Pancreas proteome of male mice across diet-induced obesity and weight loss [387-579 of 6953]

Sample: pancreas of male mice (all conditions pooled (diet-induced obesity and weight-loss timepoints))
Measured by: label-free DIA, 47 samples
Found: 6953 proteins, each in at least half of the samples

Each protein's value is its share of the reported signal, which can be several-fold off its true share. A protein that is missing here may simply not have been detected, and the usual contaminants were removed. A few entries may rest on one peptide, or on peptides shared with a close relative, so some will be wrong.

Cytochrome c oxidase subunit 2 (Mtco2) [P00405]: 0.038%; Peroxiredoxin-5, mitochondrial (Prdx5) [P99029]: 0.038%; Synaptic vesicle membrane protein VAT-1 homolog (Vat1) [Q62465]: 0.038%; Eukaryotic translation initiation factor 3 subunit D (Eif3d) [O70194]: 0.038%; Succinate dehydrogenase [ubiquinone] iron-sulfur subunit, mitochondrial (Sdhb) [Q9CQA3]: 0.038%; Succinate dehydrogenase [ubiquinone] flavoprotein subunit, mitochondrial (Sdha) [Q8K2B3]: 0.038%; Trifunctional purine biosynthetic protein adenosine-3 (Gart) [Q64737]: 0.038%; Prohibitin 1 (Phb1) [P67778]: 0.038%; Eukaryotic translation initiation factor 4H (Eif4h) [Q9WUK2]: 0.037%; Tyrosine-protein phosphatase non-receptor type 6 (Ptpn6) [P29351]: 0.037%; Protein canopy homolog 2 (Cnpy2) [Q9QXT0]: 0.037%; Heterogeneous nuclear ribonucleoprotein U (Hnrnpu) [Q8VEK3]: 0.037%.
Parkinson disease protein 7 homolog (Park7) [Q99LX0]: 0.037%; Acetyl-CoA acetyltransferase, mitochondrial (Acat1) [Q8QZT1]: 0.037%; Ubiquitin-conjugating enzyme E2 variant 1 (Ube2v1) [Q9CZY3]: 0.037%; Eukaryotic translation initiation factor 3 subunit A (Eif3a) [P23116]: 0.036%; Eukaryotic translation initiation factor 3 subunit G (Eif3g) [Q9Z1D1]: 0.036%; Actin-related protein 2/3 complex subunit 4 (Arpc4) [P59999]: 0.036%; Cytochrome b-c1 complex subunit 1, mitochondrial (Uqcrc1) [Q9CZ13]: 0.036%; Transthyretin (Ttr) [P07309]: 0.036%; Coronin-1B (Coro1b) [Q9WUM3]: 0.036%; GDP-L-fucose synthase (Gfus) [P23591]: 0.036%; Cysteine--tRNA ligase, cytoplasmic (Cars1) [Q9ER72]: 0.036%; Aspartate aminotransferase, mitochondrial (Got2) [P05202]: 0.036%.
Radixin (Rdx) [P26043]: 0.036%; High mobility group protein B1 (Hmgb1) [P63158]: 0.035%; Methyltransferase-like 26 (Mettl26) [Q9DCS2]: 0.035%; Putative protein-lysine deacylase ABHD14B (Abhd14b) [Q8VCR7]: 0.035%; Glucosidase 2 subunit beta (Prkcsh) [O08795]: 0.035%; Ubiquitin-fold modifier 1 (Ufm1) [P61961]: 0.035%; Annexin A2 (Anxa2) [P07356]: 0.035%; Prelamin-A/C (Lmna) [P48678]: 0.035%; Ras-related protein Rab-2A (Rab2a) [P53994]: 0.035%; Cysteine and glycine-rich protein 1 (Csrp1) [P97315]: 0.035%; Alanine aminotransferase 1 (Gpt) [Q8QZR5]: 0.035%; Reticulon-3 (Rtn3) [Q9ES97]: 0.035%.
Myeloid-derived growth factor (Mydgf) [Q9CPT4]: 0.035%; Trifunctional enzyme subunit alpha, mitochondrial (Hadha) [Q8BMS1]: 0.035%; ERO1-like protein alpha (Ero1a) [Q8R180]: 0.035%; Aspartate aminotransferase, cytoplasmic (Got1) [P05201]: 0.035%; Superoxide dismutase [Mn], mitochondrial (Sod2) [P09671]: 0.035%; La-related protein 1 (Larp1) [Q6ZQ58]: 0.035%; Ras-related protein Rab-7a (Rab7a) [P51150]: 0.035%; General vesicular transport factor p115 (Uso1) [Q9Z1Z0]: 0.035%; UDP-glucose:glycoprotein glucosyltransferase 1 (Uggt1) [Q6P5E4]: 0.034%; Large ribosomal subunit protein eL43 (Rpl37a) [P61514]: 0.034%; Sarcosine dehydrogenase, mitochondrial (Sardh) [Q99LB7]: 0.034%; Small ribosomal subunit protein eS27 (Rps27) [Q6ZWU9]: 0.034%.
Glutathione S-transferase Mu 3 (Gstm3) [P19639]: 0.034%; Nucleobindin-2 (Nucb2) [P81117]: 0.033%; ATP synthase F(0) complex subunit k, mitochondrial (Atp5mk) [Q78IK2]: 0.033%; Cytochrome b-c1 complex subunit 7 (Uqcrb) [Q9D855]: 0.033%; Lipoamide acyltransferase component of branched-chain alpha-keto acid dehydrogenase complex, mitochondrial (Dbt) [P53395]: 0.033%; Eukaryotic translation initiation factor 5 (Eif5) [P59325]: 0.033%; Collagen alpha-1(I) chain (Col1a1) [P11087]: 0.033%; Ezrin (Ezr) [P26040]: 0.033%; Eukaryotic translation initiation factor 3 subunit B (Eif3b) [Q8JZQ9]: 0.033%; Sodium/potassium-transporting ATPase subunit alpha-1 (Atp1a1) [Q8VDN2]: 0.033%; Bifunctional glutamate/proline--tRNA ligase (Eprs1) [Q8CGC7]: 0.033%; Lumican (Lum) [P51885]: 0.033%.
Pyruvate dehydrogenase E1 component subunit alpha, somatic form, mitochondrial (Pdha1) [P35486]: 0.033%; Gamma-glutamyl hydrolase (Ggh) [Q9Z0L8]: 0.033%; Histidine--tRNA ligase, cytoplasmic (Hars1) [Q61035]: 0.033%; Aldo-keto reductase family 1 member A1 (Akr1a1) [Q9JII6]: 0.032%; Alpha-actinin-2 (Actn2) [Q9JI91]: 0.032%; Delta-1-pyrroline-5-carboxylate synthase (Aldh18a1) [Q9Z110]: 0.032%; Transmembrane emp24 domain-containing protein 2 (Tmed2) [Q9R0Q3]: 0.032%; Transgelin-2 (Tagln2) [Q9WVA4]: 0.032%; Beta-catenin-like protein 1 (Ctnnbl1) [Q9CWL8]: 0.032%; Triacylglycerol hydrolase DDHD2 (Ddhd2) [Q80Y98]: 0.032%; Eukaryotic translation initiation factor 3 subunit F (Eif3f) [Q9DCH4]: 0.032%; Cytosolic 10-formyltetrahydrofolate dehydrogenase (Aldh1l1) [Q8R0Y6]: 0.032%.
14-3-3 protein beta/alpha (Ywhab) [Q9CQV8]: 0.032%; Interleukin-17C (Il17c) [Q8K4C5]: 0.031%; ATP-binding cassette sub-family E member 1 (Abce1) [P61222]: 0.031%; Heterogeneous nuclear ribonucleoprotein Q (Syncrip) [Q7TMK9]: 0.031%; Phosphopentomutase (Pgm2) [Q7TSV4]: 0.031%; Heterogeneous nuclear ribonucleoprotein D0 (Hnrnpd) [Q60668]: 0.031%; DNA damage-binding protein 1 (Ddb1) [Q3U1J4]: 0.031%; 2,4-dienoyl-CoA reductase [(3E)-enoyl-CoA-producing], mitochondrial (Decr1) [Q9CQ62]: 0.031%; Vesicle-trafficking protein SEC22b (Sec22b) [O08547]: 0.031%; Coatomer subunit epsilon (Cope) [O89079]: 0.031%; Nascent polypeptide-associated complex subunit alpha, muscle-specific form (Naca) [P70670]: 0.031%; 2-iminobutanoate/2-iminopropanoate deaminase (Rida) [P52760]: 0.031%.
Propionyl-CoA carboxylase beta chain, mitochondrial (Pccb) [Q99MN9]: 0.03%; Eukaryotic translation initiation factor 4 gamma 1 (Eif4g1) [Q6NZJ6]: 0.03%; C-1-tetrahydrofolate synthase, cytoplasmic (Mthfd1) [Q922D8]: 0.03%; Sarcoplasmic/endoplasmic reticulum calcium ATPase 1 (Atp2a1) [Q8R429]: 0.03%; Eukaryotic translation initiation factor 2 subunit 3, Y-linked (Eif2s3y) [Q9Z0N2]: 0.03%; ATP-dependent DNA helicase Q5 (Recql5) [Q8VID5]: 0.03%; Arginine--tRNA ligase, cytoplasmic (Rars1) [Q9D0I9]: 0.029%; Phosphoglycerate mutase 1 (Pgam1) [Q9DBJ1]: 0.029%; Collagen alpha-2(I) chain (Col1a2) [Q01149]: 0.029%; 3-hydroxyisobutyrate dehydrogenase, mitochondrial (Hibadh) [Q99L13]: 0.029%; Vesicular integral-membrane protein VIP36 (Lman2) [Q9DBH5]: 0.029%; Serine hydroxymethyltransferase, mitochondrial (Shmt2) [Q9CZN7]: 0.029%.
Eukaryotic initiation factor 4A-II (Eif4a2) [P10630]: 0.029%; Succinate--CoA ligase [ADP/GDP-forming] subunit alpha, mitochondrial (Suclg1) [Q9WUM5]: 0.029%; T-complex protein 1 subunit theta (Cct8) [P42932]: 0.029%; Ubiquinol-cytochrome-c reductase complex assembly factor 3 (Uqcc3) [Q8K2T4]: 0.029%, detected in 42 of 47; Inorganic pyrophosphatase (Ppa1) [Q9D819]: 0.029%; Glutathione S-transferase A3 (Gsta3) [P30115]: 0.028%; Peptidyl-prolyl cis-trans isomerase FKBP1A (Fkbp1a) [P26883]: 0.028%; UMP-CMP kinase (Cmpk1) [Q9DBP5]: 0.028%; Signal recognition particle 14 kDa protein (Srp14) [P16254]: 0.028%; Serine/arginine-rich splicing factor 3 (Srsf3) [P84104]: 0.028%; Galactokinase (Galk1) [Q9R0N0]: 0.028%; Y-box-binding protein 1 (Ybx1) [P62960]: 0.028%.
Mitochondrial amidoxime reducing component 2 (Mtarc2) [Q922Q1]: 0.028%; Ubiquitin-fold modifier-conjugating enzyme 1 (Ufc1) [Q9CR09]: 0.028%; Eukaryotic translation initiation factor 3 subunit J-B (Eif3j2) [Q66JS6]: 0.028%; Argininosuccinate synthase (Ass1) [P16460]: 0.028%; Protein NipSnap homolog 2 (Nipsnap2) [O55126]: 0.028%; Tubulin beta-2B chain (Tubb2b) [Q9CWF2]: 0.028%; Non-selective voltage-gated ion channel VDAC3 (Vdac3) [Q60931]: 0.027%; Elongation factor Tu, mitochondrial (Tufm) [Q8BFR5]: 0.027%; UMP-CMP kinase 2, mitochondrial (Cmpk2) [Q3U5Q7]: 0.027%; Leukotriene A-4 hydrolase (Lta4h) [P24527]: 0.027%; Core histone macro-H2A.1 (Macroh2a1) [Q9QZQ8]: 0.027%; D-dopachrome decarboxylase (Ddt) [O35215]: 0.027%.
CUB and zona pellucida-like domain-containing protein 1 (Cuzd1) [P70412]: 0.027%; Sideroflexin-1 (Sfxn1) [Q99JR1]: 0.027%; Cytochrome c1, heme protein, mitochondrial (Cyc1) [Q9D0M3]: 0.027%; Guanidinoacetate N-methyltransferase (Gamt) [O35969]: 0.027%; Ras-related protein Rab-5A (Rab5a) [Q9CQD1]: 0.027%; Phosphoglycerate mutase 2 (Pgam2) [O70250]: 0.027%; Sarcoplasmic/endoplasmic reticulum calcium ATPase 3 (Atp2a3) [Q64518]: 0.026%; Ubiquitin carboxyl-terminal hydrolase 9X (Usp9x) [P70398]: 0.026%; Dolichol-phosphate mannosyltransferase subunit 1 (Dpm1) [O70152]: 0.026%; Serpin B6 (Serpinb6) [Q60854]: 0.026%; E3 UFM1-protein ligase 1 (Ufl1) [Q8CCJ3]: 0.026%; Prohibitin-2 (Phb2) [O35129]: 0.026%.
Membrane-associated progesterone receptor component 1 (Pgrmc1) [O55022]: 0.026%; rRNA 2'-O-methyltransferase fibrillarin (Fbl) [P35550]: 0.026%; Ubiquitin-like modifier-activating enzyme 5 (Uba5) [Q8VE47]: 0.026%; Phenylalanine--tRNA ligase alpha subunit (Farsa) [Q8C0C7]: 0.026%; Phosphatidylinositol-3-phosphatase SAC1 (Sacm1l) [Q9EP69]: 0.026%; Very-long-chain enoyl-CoA reductase (Tecr) [Q9CY27]: 0.026%; Thioredoxin (Txn) [P10639]: 0.026%; Bifunctional purine biosynthesis protein ATIC (Atic) [Q9CWJ9]: 0.026%; Phenazine biosynthesis-like domain-containing protein 2 (Pbld2) [Q9CXN7]: 0.025%; Carbonyl reductase [NADPH] 1 (Cbr1) [P48758]: 0.025%; Microtubule-associated protein 2 (Map2) [P20357]: 0.025%; Carboxylesterase 1D (Ces1d) [Q8VCT4]: 0.025%.
Eukaryotic translation initiation factor 1A, X-chromosomal (Eif1ax) [Q8BMJ3]: 0.025%; Armadillo repeat-containing X-linked protein 3 (Armcx3) [Q8BHS6]: 0.025%; Cytochrome c oxidase subunit 6C (Cox6c) [Q9CPQ1]: 0.025%; Ubiquitin-conjugating enzyme E2 L3 (Ube2l3) [P68037]: 0.025%; Eukaryotic peptide chain release factor GTP-binding subunit ERF3A (Gspt1) [Q8R050]: 0.025%; Protein kinase C and casein kinase substrate in neurons protein 2 (Pacsin2) [Q9WVE8]: 0.025%; Tubulin beta-6 chain (Tubb6) [Q922F4]: 0.025%; NADH dehydrogenase [ubiquinone] 1 alpha subcomplex subunit 10, mitochondrial (Ndufa10) [Q99LC3]: 0.025%; Phosphoglucomutase-1 (Pgm1) [Q9D0F9]: 0.025%; Carboxymethylenebutenolidase homolog (Cmbl) [Q8R1G2]: 0.025%; TBC1 domain family member 15 (Tbc1d15) [Q9CXF4]: 0.025%; Ferritin light chain 1 (Ftl1) [P29391]: 0.025%.
Argininosuccinate lyase (Asl) [Q91YI0]: 0.025%; Eukaryotic translation initiation factor 5B (Eif5b) [Q05D44]: 0.025%; Hemopexin (Hpx) [Q91X72]: 0.024%; NADH dehydrogenase [ubiquinone] iron-sulfur protein 8, mitochondrial (Ndufs8) [Q8K3J1]: 0.024%; Eukaryotic translation initiation factor 3 subunit L (Eif3l) [Q8QZY1]: 0.024%; Creatine kinase B-type (Ckb) [Q04447]: 0.024%; Stress-induced-phosphoprotein 1 (Stip1) [Q60864]: 0.024%; Lysine--tRNA ligase (Kars1) [Q99MN1]: 0.024%; Glycerol-3-phosphate dehydrogenase [NAD(+)], cytoplasmic (Gpd1) [P13707]: 0.024%; Glutathione S-transferase theta-2 (Gstt2) [Q61133]: 0.024%; Ras-related protein Rap-1A (Rap1a) [P62835]: 0.024%; Aldehyde dehydrogenase 1A1 (Aldh1a1) [P24549]: 0.024%.
26S proteasome regulatory subunit 6A (Psmc3) [O88685]: 0.024%; NADH dehydrogenase [ubiquinone] iron-sulfur protein 3, mitochondrial (Ndufs3) [Q9DCT2]: 0.024%; Endoplasmic reticulum resident protein 44 (Erp44) [Q9D1Q6]: 0.024%; Vesicle-associated membrane protein-associated protein B (Vapb) [Q9QY76]: 0.024%; Heterogeneous nuclear ribonucleoprotein H (Hnrnph1) [O35737]: 0.024%; Signal recognition particle receptor subunit alpha (Srpra) [Q9DBG7]: 0.024%; NAD(P) transhydrogenase, mitochondrial (Nnt) [Q61941]: 0.024%; Myosin-9 (Myh9) [Q8VDD5]: 0.023%; Laminin subunit alpha-1 (Lama1) [P19137]: 0.023%; Fibrillin-1 (Fbn1) [Q61554]: 0.023%; Collagen alpha-2(IV) chain (Col4a2) [P08122]: 0.023%; Cytosolic non-specific dipeptidase (Cndp2) [Q9D1A2]: 0.023%.
Surfeit locus protein 4 (Surf4) [Q64310]: 0.023%; Nucleosome assembly protein 1-like 1 (Nap1l1) [P28656]: 0.023%; CDP-diacylglycerol--inositol 3-phosphatidyltransferase (Cdipt) [Q8VDP6]: 0.023%; Rho-related GTP-binding protein RhoC (Rhoc) [Q62159]: 0.023%; Hepatoma-derived growth factor (Hdgf) [P51859]: 0.023%; Endothelial differentiation-related factor 1 (Edf1) [Q9JMG1]: 0.023%; Paired mesoderm homeobox protein 2B (Phox2b) [O35690]: 0.023%; Nidogen-1 (Nid1) [P10493]: 0.023%; Actin, cytoplasmic 1 (Actb) [P60710]: 0.023%; Proteasome subunit beta type-6 (Psmb6) [Q60692]: 0.023%; Decorin (Dcn) [P28654]: 0.023%; Costars family protein ABRACL (Abracl) [Q4KML4]: 0.023%.
Neutral alpha-glucosidase AB (Ganab) [Q8BHN3]: 0.022%.